**Gallus gallus ADAM17, Tumor necrosis factor alpha converting enzyme**

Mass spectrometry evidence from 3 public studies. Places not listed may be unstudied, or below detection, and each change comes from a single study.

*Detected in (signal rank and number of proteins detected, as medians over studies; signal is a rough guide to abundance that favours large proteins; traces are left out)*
* bursa of Fabricius (Gallus gallus with Reticuloendotheliosis virus)	no. 2500 of 5600 (1 study)
* DT40 cells	no. 4300 of 6100 (1 study)

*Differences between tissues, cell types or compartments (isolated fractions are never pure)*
* Gallus gallus embryo cells; migrasomes (collagen) vs cell body: 2.5-fold higher (n=3)
* Gallus gallus embryo cells; migrasomes (trypsin) vs cell body: 2-fold higher (n=2)